Title: htpG, Chaperone protein HtpG, Bordetella pertussis

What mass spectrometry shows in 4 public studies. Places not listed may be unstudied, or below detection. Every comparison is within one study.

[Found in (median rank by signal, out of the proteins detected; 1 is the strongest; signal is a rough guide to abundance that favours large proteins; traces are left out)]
• cultured cells; #29 of 1500 (4 studies, 13 to 160)

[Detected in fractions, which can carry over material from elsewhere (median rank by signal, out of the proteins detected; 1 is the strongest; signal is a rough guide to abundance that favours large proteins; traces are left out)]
• cultured cells, culture medium; #81 of 710 (1 study)

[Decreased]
• hfq deletion vs wild type, both in iron-depleted medium [Bordetella pertussis Tohama I cultured in Steiner-Scholte medium]: 1.7x (n=4)
• iron-depleted vs iron-replete medium, hfq mutant [Bordetella pertussis Tohama I cultured in Steiner-Scholte medium]: 1.6x (n=4)
• JN1 rplN 5'-UTR mutant vs wild type [Bordetella pertussis Tohama I bacterial cells grown in Stainer-Scholte medium]: 1.9x (n=3)
• JN1 rplN 5'-UTR mutant vs wild type [TCA-precipitated culture supernatant of Bordetella pertussis Tohama I grown in Stainer-Scholte medium]: 1.5x (n=3)
• 50 mM MgSO4 modulating conditions vs non-modulating conditions, in wild type [Bordetella pertussis Tohama I cells grown in Stainer-Scholte medium]: 1.5x (n=5)